Human hepatocyte spheroids formed with a serum-free substitute versus fetal bovine serum, week 2

Primary human hepatocytes from one donor formed 3D spheroids during a first week in medium containing either fetal bovine serum or an animal-free, defined serum-substitute cocktail. Both sets were then maintained in unsupplemented normoglycemic medium and compared after two weeks in culture.

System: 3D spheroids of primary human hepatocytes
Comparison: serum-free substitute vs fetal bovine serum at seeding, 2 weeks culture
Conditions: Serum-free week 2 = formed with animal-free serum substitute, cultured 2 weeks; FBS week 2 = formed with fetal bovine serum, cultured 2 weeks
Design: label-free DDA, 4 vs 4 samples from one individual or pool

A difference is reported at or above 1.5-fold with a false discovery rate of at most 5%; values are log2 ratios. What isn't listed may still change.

Of 2973 proteins compared, 135 were higher and 119 lower in “Serum-free week 2” than in “FBS week 2”.

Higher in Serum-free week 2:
symbol	accession	protein	log2_ratio	replicates_agreeing
HPX	P02790	Hemopexin	+3.5	4/4
ANXA3	P12429	Annexin A3	+3.5	4/4
KRT19	P08727	Keratin, type I cytoskeletal 19	+3.3	4/4
SNCG	O76070	Gamma-synuclein	+3.2	4/4
AFM	P43652	Afamin	+3.0	4/4
ITGA2	P17301	Integrin alpha-2	+2.8	4/4
SDS	P20132	L-serine dehydratase/L-threonine deaminase	+2.4	4/4
MRPS24	Q96EL2	Small ribosomal subunit protein uS3m	+2.2	4/4
KRT7	P08729	Keratin, type II cytoskeletal 7	+2.1	4/4
ALB	P02768	Albumin	+2.1	4/4
CP	P00450	Ceruloplasmin	+1.7	4/4
A1BG	P04217	Alpha-1B-glycoprotein	+1.7	4/4
SDHC	Q99643	Succinate dehydrogenase cytochrome b560 subunit, mitochondrial	+1.7	4/4
GDF15	Q99988	Growth/differentiation factor 15	+1.5	4/4
HAL	P42357	Histidine ammonia-lyase	+1.5	4/4
TSKU	Q8WUA8	Tsukushi	+1.4	4/4
MFGE8	Q08431	Lactadherin	+1.4	4/4
P4HA1	P13674	Prolyl 4-hydroxylase subunit alpha-1	+1.4	4/4
CPM	P14384	Carboxypeptidase M	+1.3	4/4
ANXA1	P04083	Annexin A1	+1.3	4/4
HIGD2A	Q9BW72	HIG1 domain family member 2A, mitochondrial	+1.3	3/3
PLIN2	Q99541	Perilipin-2	+1.3	4/4
GPX1	P07203	Glutathione peroxidase 1	+1.3	4/4
A2M	P01023	Alpha-2-macroglobulin	+1.3	4/4
CHP1	Q99653	Calcineurin B homologous protein 1	+1.2	4/4
ANGPTL4	Q9BY76	Angiopoietin-related protein 4	+1.2	4/4
APOA2	P02652	Apolipoprotein A-II	+1.2	4/4
S100A6	P06703	Protein S100-A6	+1.1	4/4
APOA4	P06727	Apolipoprotein A-IV	+1.1	4/4
TF	P02787	Serotransferrin	+1.1	4/4
CPD	O75976	Carboxypeptidase D	+1.1	4/4
AKR1B1	P15121	Aldo-keto reductase family 1 member B1	+1.1	4/4
SFN	P31947	14-3-3 protein sigma	+1.1	4/4
S100A11	P31949	Protein S100-A11	+1.1	4/4
IGFBP1	P08833	Insulin-like growth factor-binding protein 1	+1.1	4/4
ACMSD	Q8TDX5	2-amino-3-carboxymuconate-6-semialdehyde decarboxylase	+1.1	2/2
CA2	P00918	Carbonic anhydrase 2	+1.1	4/4
ADD1	P35611	Alpha-adducin	+1.0	4/4
BZW2	Q9Y6E2	eIF5-mimic protein 1	+1.0	4/4
TGM2	P21980	Protein-glutamine gamma-glutamyltransferase 2	+1.0	4/4
PLOD2	O00469	Procollagen-lysine,2-oxoglutarate 5-dioxygenase 2	+1.0	4/4
SERPINA1	P01009	Alpha-1-antitrypsin	+1.0	4/4
NPC1	O15118	NPC intracellular cholesterol transporter 1	+0.9	4/4
PNP	P00491	Purine nucleoside phosphorylase	+0.9	4/4
S100A13	Q99584	Protein S100-A13	+0.9	3/3
ATP2B4	P23634	Plasma membrane calcium-transporting ATPase 4	+0.9	4/4
GDA	Q9Y2T3	Guanine deaminase	+0.9	4/4
APOB	P04114	Apolipoprotein B-100	+0.9	4/4
LIMA1	Q9UHB6	LIM domain and actin-binding protein 1	+0.9	4/4
CTSB	P07858	Cathepsin B	+0.9	4/4
PLIN3	O60664	Perilipin-3	+0.9	4/4
MAT2A	P31153	S-adenosylmethionine synthase isoform type-2	+0.9	4/4
SDSL	Q96GA7	Serine dehydratase-like	+0.9	4/4
GOLM1	Q8NBJ4	Golgi membrane protein 1	+0.9	4/4
FAM98A	Q8NCA5	Protein FAM98A	+0.9	3/3
GLS	O94925	Glutaminase kidney isoform, mitochondrial	+0.9	4/4
APOA5	Q6Q788	Apolipoprotein A-V	+0.8	4/4
HP	P00738	Haptoglobin	+0.8	4/4
PFKP	Q01813	ATP-dependent 6-phosphofructokinase, platelet type	+0.8	4/4
LBP	P18428	Lipopolysaccharide-binding protein	+0.8	4/4
PACSIN3	Q9UKS6	Protein kinase C and casein kinase substrate in neurons protein 3	+0.8	4/4
CEACAM1	P13688	Cell adhesion molecule CEACAM1	+0.8	4/4
OAT	P04181	Ornithine aminotransferase, mitochondrial	+0.8	4/4
CAVIN1	Q6NZI2	Caveolae-associated protein 1	+0.8	4/4
TTR	P02766	Transthyretin	+0.8	4/4
MYO18A	Q92614	Unconventional myosin-XVIIIa	+0.8	4/4
GIPC1	O14908	PDZ domain-containing protein GIPC1	+0.8	4/4
GMDS	O60547	GDP-mannose 4,6 dehydratase	+0.8	4/4
SIAE	Q9HAT2	Sialate O-acetylesterase	+0.8	4/4
SLC30A7	Q8NEW0	Zinc transporter 7	+0.8	4/4
FAM3C	Q92520	Protein FAM3C	+0.7	4/4
BCAT2	O15382	Branched-chain-amino-acid aminotransferase, mitochondrial	+0.7	4/4
SAMHD1	Q9Y3Z3	Deoxynucleoside triphosphate triphosphohydrolase SAMHD1	+0.7	4/4
HCCS	P53701	Holocytochrome c-type synthase	+0.7	4/4
ASL	P04424	Argininosuccinate lyase	+0.7	4/4
SNRPF	P62306	Small nuclear ribonucleoprotein F	+0.7	4/4
LGALS1	P09382	Galectin-1	+0.7	4/4
MGST3	O14880	Glutathione S-transferase 3, mitochondrial	+0.7	4/4
OAF	Q86UD1	Out at first protein homolog	+0.7	4/4
MGLL	Q99685	Monoglyceride lipase	+0.7	4/4
CARS2	Q9HA77	Probable cysteine--tRNA ligase, mitochondrial	+0.7	4/4
SH3BGRL3	Q9H299	SH3 domain-binding glutamic acid-rich-like protein 3	+0.7	4/4
ARMCX3	Q9UH62	Armadillo repeat-containing X-linked protein 3	+0.7	4/4
S100A16	Q96FQ6	Protein S100-A16	+0.7	4/4
IGFBP4	P22692	Insulin-like growth factor-binding protein 4	+0.7	3/3
MCU	Q8NE86	Calcium uniporter protein, mitochondrial	+0.7	4/4
OXA1L	Q15070	Mitochondrial inner membrane protein OXA1L	+0.7	4/4
IKBIP	Q70UQ0	Inhibitor of nuclear factor kappa-B kinase-interacting protein	+0.7	2/2
SQOR	Q9Y6N5	Sulfide:quinone oxidoreductase, mitochondrial	+0.7	4/4
AMBP	P02760	Protein AMBP	+0.7	4/4
JPT1	Q9UK76	Jupiter microtubule associated homolog 1	+0.7	4/4
NT5E	P21589	5'-nucleotidase	+0.7	4/4
EIF2A	Q9BY44	Eukaryotic translation initiation factor 2A	+0.7	4/4
MARCKS	P29966	Myristoylated alanine-rich C-kinase substrate	+0.7	4/4
TCIRG1	Q13488	V-type proton ATPase 116 kDa subunit a 3	+0.7	4/4
TAT	P17735	Tyrosine aminotransferase	+0.6	4/4
EHD1	Q9H4M9	EH domain-containing protein 1	+0.6	4/4
FASN	P49327	Fatty acid synthase	+0.6	4/4
TLN1	Q9Y490	Talin-1	+0.6	4/4
AKR7A3	O95154	Aldo-keto reductase family 7 member A3	+0.6	4/4
ACSL5	Q9ULC5	Long-chain-fatty-acid--CoA ligase 5	+0.6	4/4
LGALS3BP	Q08380	Galectin-3-binding protein	+0.6	4/4
ACSS3	Q9H6R3	Acyl-CoA synthetase short-chain family member 3, mitochondrial	+0.6	4/4
CTSC	P53634	Dipeptidyl peptidase 1	+0.6	4/4
RRBP1	Q9P2E9	Ribosome-binding protein 1	+0.6	4/4
GUSB	P08236	Beta-glucuronidase	+0.6	4/4
APOD	P05090	Apolipoprotein D	+0.6	4/4
AHCYL1	O43865	S-adenosylhomocysteine hydrolase-like protein 1	+0.6	4/4
ACLY	P53396	ATP-citrate synthase	+0.6	4/4
NUDC	Q9Y266	Nuclear migration protein nudC	+0.6	4/4
SOD2	P04179	Superoxide dismutase [Mn], mitochondrial	+0.6	4/4

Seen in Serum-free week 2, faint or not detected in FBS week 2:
gene_name	protein_id	name	replicates_detected
CAV1	Q03135	Caveolin-1	4/4
RBM3	P98179	RNA-binding protein 3	4/4
INPP1	P49441	Inositol polyphosphate 1-phosphatase	4/4
ACSL4	O60488	Long-chain-fatty-acid--CoA ligase 4	4/4
EDC4	Q6P2E9	Enhancer of mRNA-decapping protein 4	4/4
TAX1BP3	O14907	Tax1-binding protein 3	4/4
TIMM10	P62072	Mitochondrial import inner membrane translocase subunit Tim10	4/4
UPP1	Q16831	Uridine phosphorylase 1	4/4
PRPF3	O43395	U4/U6 small nuclear ribonucleoprotein Prp3	4/4
ABCD4	O14678	Lysosomal cobalamin transporter ABCD4	4/4
FN3KRP	Q9HA64	Ketosamine-3-kinase	4/4
AKAP12	Q02952	A-kinase anchor protein 12	4/4
DDX42	Q86XP3	ATP-dependent RNA helicase DDX42	4/4
LCLAT1	Q6UWP7	Lysocardiolipin acyltransferase 1	4/4
PCBD2	Q9H0N5	Pterin-4-alpha-carbinolamine dehydratase 2	4/4
MRPL20	Q9BYC9	Large ribosomal subunit protein bL20m	4/4
ALG6	Q9Y672	Dolichyl pyrophosphate Man9GlcNAc2 alpha-1,3-glucosyltransferase	4/4
ETNPPL	Q8TBG4	Ethanolamine-phosphate phospho-lyase	4/4
MYOF	Q9NZM1	Myoferlin	4/4
MOB1B/MOB1A	Q7L9L4	MOB kinase activator 1B	4/4
GAPVD1	Q14C86	GTPase-activating protein and VPS9 domain-containing protein 1	4/4
BCAP29	Q9UHQ4	B-cell receptor-associated protein 29	4/4
ARHGEF7	Q14155	Rho guanine nucleotide exchange factor 7	4/4
NUB1	Q9Y5A7	NEDD8 ultimate buster 1	4/4

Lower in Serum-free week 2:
symbol	accession	description	log2_ratio	replicates_agreeing
SERPINA10	Q9UK55	Protein Z-dependent protease inhibitor	-4.2	4/4
FABP5	Q01469	Fatty acid-binding protein 5	-3.5	4/4
GPNMB	Q14956	Transmembrane glycoprotein NMB	-3.2	2/2
ANGPTL3	Q9Y5C1	Angiopoietin-related protein 3	-2.9	4/4
AHSG	P02765	Alpha-2-HS-glycoprotein	-2.8	4/4
LGALS3	P17931	Galectin-3	-2.4	4/4
KNG1	P01042	Kininogen-1	-2.3	4/4
S100A4	P26447	Protein S100-A4	-2.3	2/2
FBXO2	Q9UK22	F-box only protein 2	-2.1	4/4
LCP1	P13796	Plastin-2	-2.0	4/4
INHBE	P58166	Inhibin beta E chain	-2.0	4/4
VIM	P08670	Vimentin	-2.0	4/4
C9	P02748	Complement component C9	-2.0	2/2
HABP2	Q14520	Factor VII-activating protease	-2.0	4/4
F7	P08709	Coagulation factor VII	-1.9	2/2
F10	P00742	Coagulation factor X	-1.8	2/2
EPPK1	P58107	Epiplakin	-1.8	4/4
LDHB	P07195	L-lactate dehydrogenase B chain	-1.8	4/4
APOL1	O14791	Apolipoprotein L1	-1.7	4/4
CRYM	Q14894	Ketimine reductase mu-crystallin	-1.5	4/4
CRIP2	P52943	Cysteine-rich protein 2	-1.4	4/4
APOC1	P02654	Apolipoprotein C-I	-1.3	4/4
PRPSAP2	O60256	Phosphoribosyl pyrophosphate synthase-associated protein 2	-1.3	3/3
COL6A3	P12111	Collagen alpha-3(VI) chain	-1.3	4/4
PROS1	P07225	Vitamin K-dependent protein S	-1.2	4/4
PALMD	Q9NP74	Palmdelphin	-1.2	4/4
SPP2	Q13103	Secreted phosphoprotein 24	-1.2	4/4
PLD3	Q8IV08	5'-3' exonuclease PLD3	-1.2	2/2
CAPG	P40121	Macrophage-capping protein	-1.2	4/4
PROC	P04070	Vitamin K-dependent protein C	-1.1	4/4
STBD1	O95210	Starch-binding domain-containing protein 1	-1.1	4/4
AKR1C1	Q04828	Aldo-keto reductase family 1 member C1	-1.1	4/4
TGFBI	Q15582	Transforming growth factor-beta-induced protein ig-h3	-1.1	4/4
F9	P00740	Coagulation factor IX	-1.1	4/4
UGT2B4	P06133	UDP-glucuronosyltransferase 2B4	-1.0	4/4
ARG1	P05089	Arginase-1	-1.0	4/4
ENO3	P13929	Beta-enolase	-1.0	4/4
MPDZ	O75970	Multiple PDZ domain protein	-1.0	4/4
APOC3	P02656	Apolipoprotein C-III	-1.0	4/4
DHRS2	Q13268	Dehydrogenase/reductase SDR family member 2, mitochondrial	-1.0	4/4
APOE	P02649	Apolipoprotein E	-0.9	4/4
HSPB1	P04792	Heat shock protein beta-1	-0.9	4/4
CUTC	Q9NTM9	Copper homeostasis protein cutC homolog	-0.9	2/2
GM2A	P17900	Ganglioside GM2 activator	-0.9	4/4
HDAC6	Q9UBN7	Protein deacetylase HDAC6	-0.9	4/4
GSN	P06396	Gelsolin	-0.9	4/4
HSD3B7	Q9H2F3	3 beta-hydroxysteroid dehydrogenase type 7	-0.9	4/4
DPYSL2	Q16555	Dihydropyrimidinase-related protein 2	-0.9	4/4
TTPA	P49638	Alpha-tocopherol transfer protein	-0.8	4/4
SULT1A3/SULT1A4	P0DMM9	Sulfotransferase 1A3	-0.8	4/4
ANXA13	P27216	Annexin A13	-0.8	4/4
PCSK6	P29122	Proprotein convertase subtilisin/kexin type 6	-0.8	4/4
NDUFA12	Q9UI09	NADH dehydrogenase [ubiquinone] 1 alpha subcomplex subunit 12	-0.8	4/4
COL6A2	P12110	Collagen alpha-2(VI) chain	-0.8	2/2
SORBS2	O94875	Sorbin and SH3 domain-containing protein 2	-0.8	4/4
COL6A1	P12109	Collagen alpha-1(VI) chain	-0.8	3/3
BAAT	Q14032	Bile acid-CoA:amino acid N-acyltransferase	-0.8	4/4
AKR1C2	P52895	Aldo-keto reductase family 1 member C2	-0.8	4/4
LIPC	P11150	Hepatic triacylglycerol lipase	-0.8	4/4
MVD	P53602	Diphosphomevalonate decarboxylase	-0.8	4/4
ADH1B	P00325	All-trans-retinol dehydrogenase [NAD(+)] ADH1B	-0.7	4/4
IYD	Q6PHW0	Iodotyrosine deiodinase 1	-0.7	4/4
ALDH1A1	P00352	Aldehyde dehydrogenase 1A1	-0.7	4/4
DDAH2	O95865	Putative hydrolase DDAH2	-0.7	4/4
RBP4	P02753	Retinol-binding protein 4	-0.7	4/4
CHST13	Q8NET6	Carbohydrate sulfotransferase 13	-0.7	4/4
RPRD1B	Q9NQG5	Regulation of nuclear pre-mRNA domain-containing protein 1B	-0.7	4/4
F5	P12259	Coagulation factor V	-0.7	4/4
PSAT1	Q9Y617	Phosphoserine aminotransferase	-0.7	4/4
HPD	P32754	4-hydroxyphenylpyruvate dioxygenase	-0.7	4/4
SIL1	Q9H173	Nucleotide exchange factor SIL1	-0.7	4/4
UGT1A9/UGT1A8/UGT1A10	O60656	UDP-glucuronosyltransferase 1A9	-0.7	4/4
ORM1	P02763	Alpha-1-acid glycoprotein 1	-0.7	4/4
APOC2	P02655	Apolipoprotein C-II	-0.7	4/4
LIPA	P38571	Lysosomal acid lipase/cholesteryl ester hydrolase	-0.7	4/4
FAT1	Q14517	Protocadherin Fat 1	-0.7	4/4
STOM	P27105	Stomatin	-0.7	4/4
AGL	P35573	Glycogen debranching enzyme	-0.7	4/4
C3	P01024	Complement C3	-0.7	4/4
NIBAN2	Q96TA1	Protein Niban 2	-0.6	4/4
DNAJB9	Q9UBS3	DnaJ homolog subfamily B member 9	-0.6	3/3
UGT2B15/UGT2B17	P54855	UDP-glucuronosyltransferase 2B15	-0.6	4/4
ALDH3A2	P51648	Aldehyde dehydrogenase family 3 member A2	-0.6	4/4
HSD17B7	P56937	3-keto-steroid reductase/17-beta-hydroxysteroid dehydrogenase 7	-0.6	4/4
HSD17B13	Q7Z5P4	17-beta-hydroxysteroid dehydrogenase 13	-0.6	4/4
SERPINC1	P01008	Antithrombin-III	-0.6	4/4
PRG4	Q92954	Proteoglycan 4	-0.6	4/4
NDUFA3	O95167	NADH dehydrogenase [ubiquinone] 1 alpha subcomplex subunit 3	-0.6	4/4
HS1BP3	Q53T59	HCLS1-binding protein 3	-0.6	4/4
SLC22A7	Q9Y694	Solute carrier family 22 member 7	-0.6	4/4
LARP4	Q71RC2	La-related protein 4	-0.6	4/4
NDUFA7	O95182	NADH dehydrogenase [ubiquinone] 1 alpha subcomplex subunit 7	-0.6	4/4
MYO1B	O43795	Unconventional myosin-Ib	-0.6	4/4
ALCAM	Q13740	CD166 antigen	-0.6	4/4
AGPAT3	Q9NRZ7	1-acyl-sn-glycerol-3-phosphate acyltransferase gamma	-0.6	4/4
MBNL1	Q9NR56	Muscleblind-like protein 1	-0.6	4/4

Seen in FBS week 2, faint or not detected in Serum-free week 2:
gene_name	accession	protein_name	replicates_detected
MAD1L1	Q9Y6D9	Mitotic spindle assembly checkpoint protein MAD1	4/4
F13A1	P00488	Coagulation factor XIII A chain	4/4
LRSAM1	Q6UWE0	E3 ubiquitin-protein ligase LRSAM1	4/4
FBLN1	P23142	Fibulin-1	4/4
ECM2	O94769	Extracellular matrix protein 2	4/4
ALG1	Q9BT22	Chitobiosyldiphosphodolichol beta-mannosyltransferase	4/4
BNIP3/BNIP3L	Q12983	BCL2/adenovirus E1B 19 kDa protein-interacting protein 3	4/4
PWP1	Q13610	Periodic tryptophan protein 1 homolog	4/4
CD44	P16070	CD44 antigen	4/4
EXOSC4	Q9NPD3	Exosome complex component RRP41	4/4
TRA2A	Q13595	Transformer-2 protein homolog alpha	4/4
PRAP1	Q96NZ9	Proline-rich acidic protein 1	4/4
LSP1	P33241	Lymphocyte-specific protein 1	4/4
FHIP2A	Q5W0V3	FHF complex subunit HOOK interacting protein 2A	4/4
NPEPL1	Q8NDH3	Probable aminopeptidase NPEPL1	4/4
LZIC	Q8WZA0	Protein LZIC	4/4
RABGGTA	Q92696	Geranylgeranyl transferase type-2 subunit alpha	4/4
PISD	Q9UG56	Phosphatidylserine decarboxylase proenzyme, mitochondrial	4/4
PALM2AKAP2	Q9Y2D5	PALM2-AKAP2 fusion protein	4/4
CPNE8/CPNE9/CPNE5	Q86YQ8	Copine-8	4/4
ITSN1	Q15811	Intersectin-1	4/4
PRRC2C	Q9Y520	Protein PRRC2C	4/4
PIK3CB/PIK3CD	P42338	Phosphatidylinositol 4,5-bisphosphate 3-kinase catalytic subunit beta isoform	4/4

Serum-formed spheroids carry more vimentin, galectin-3, GPNMB, plastin-2, S100A4 and macrophage-capping protein, which are proteins typical of macrophages and mesenchymal cells, so the cell mix or the degree of hepatocyte dedifferentiation may differ between conditions. Serum-free spheroids have more of the liver-made plasma proteins hemopexin, afamin, ceruloplasmin and alpha-1B-glycoprotein.